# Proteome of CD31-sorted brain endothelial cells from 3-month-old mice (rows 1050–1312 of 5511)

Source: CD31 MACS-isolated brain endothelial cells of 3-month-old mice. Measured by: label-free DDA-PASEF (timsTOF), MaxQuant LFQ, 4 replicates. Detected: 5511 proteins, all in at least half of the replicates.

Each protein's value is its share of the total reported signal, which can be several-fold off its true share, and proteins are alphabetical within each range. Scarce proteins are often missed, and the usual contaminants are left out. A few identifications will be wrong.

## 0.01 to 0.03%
Abi1; Abracl; Acly; Aco1; Acot2; Acot9/Acot10; Acp1; Acyp1.
Agpat3; Ahsa1; Ak1; Akap13; Akr1c14; Akr7a2; Aldh1l2; Alpl.
Anp32e; Anxa1; Ap1g1; Ap1m1; Ap2s1; Api5; Apoe; Arcn1.
Arf4; Arhgef12; Arl6ip1; Arl8b; Atp5mj; Atp6v1e1; Bcat2; Bola3.
Brms1l; Btf3l4; Camk2d; Cast; Ccdc141; Cct2; Cdc42bpb; Cdc42ep4.
Cdh5; Cenpv; Cert1; Chchd2; Ckap4; Cldn5; Clybl; Cmpk1.
Cnbp; Cnn2; Cnpy4; Cobll1; Comtd1; Copb1; Copz1; Crot.
Ctsc; Ctsh; Degs1; Dhrs1; Dido1; Dkc1; Dnaja4; Dnajb12.
Dock6; Dync1i2; Dynll2; Eif2s1; Eif3a; Eif4b; Emc2; Epb41l2.
Eps15l1; Ermp1; Fabp5; Fahd2a; Fam162a; Farsa; Fbl; Fech.
Fkbp4; Fkbp8; Fmo2; Gar1; Gbp9; Gja1; Gnai3; Gng11.
Gpd1l; Gpm6a; Gpx4; Grpel1; Gsn; Gsr; H2-K1; H2-Q10.
Hcfc1; Hdlbp; Hepacam; Hist1h2ap/Hist1h2ao/Hist1h2an/…; Hnrnpll; Hsph1; Igf1r; Iscu.
Itgb2; Itpr3; Kars1; Lama5; Lamtor3; Lap3; Lgals9; Lima1.
Lims2; Lman2; Lrpap1; Lrpprc; Lrrc57; Luzp1; Macrod1; Macroh2a1.
Mapk1; Mccc1; Mccc2; Me2; Mlec; Mmut; Mpc1; Mpdu1.
Mtatp6; Mtco1; Mxra7; Myof; Naglu; Napa; Nceh1; Ndufv3.
Nedd8; Nomo1; Npepps; Nptn; Nsf; Nudt12; Numa1; Nup133.
Ociad1; Oplah; Otub1; Pacsin2; Parp3; Parva; Pde2a; Pds5b.
Pecam1; Pfkm; Pfn2; Pgm1; Pgm5; Pgp; Phf5a; Pip4k2a.
Pip4k2b; Pir; Plin3; Pon2; Ppa2; Ppid; Ppp1ca; Ppp5c.
Prex1; Prodh; Psma2; Psma4; Psmb3; Psmb8; Psmc3; Psmc5.
Psmd1; Pspc1; Ptbp3; Ptgds; Ptpa; Ptpn1; Ptprb; Ptrh2.
Pygm; Qki; Rab5b; Ranbp1; Rbbp4; Rbm39; Reep3; Rer1.
Rhot1; Rigi; Rmdn1; Rmdn3; Rnpep; Rpl29; Rpl34; Rpl35a.
Rpl38; Rpl9; Rps27; Rras2; Rtcb; Ruvbl2; S100a10; Safb.
Sarnp; Sec13; Sec31a; Sec61b; Septin10; Septin8; Sf3a3; Sf3b5.
Sh3gl1; Shmt2; Skp1; Slc23a2; Slc25a1; Slc25a24; Slk; Smarcc2.
Smc3; Snap23; Sncg; Snrpa; Spart; Spock2; Srp14; Srprb.
Srrm2; Srsf10; Stk39; Stxbp1; Suox; Syncrip; Syne2; Synm.
Tax1bp3; Tbca; Tfam; Tgfb1i1; Thy1; Timm8a1; Tm9sf3; Tm9sf4.
Tmco1; Tmed7; Tollip; Top1; Ube2v1; Ubxn4; Ugt8; Usp39.
Vars1; Vps29; Vta1; Vwf; Wasf2; Xpo7; Znf512.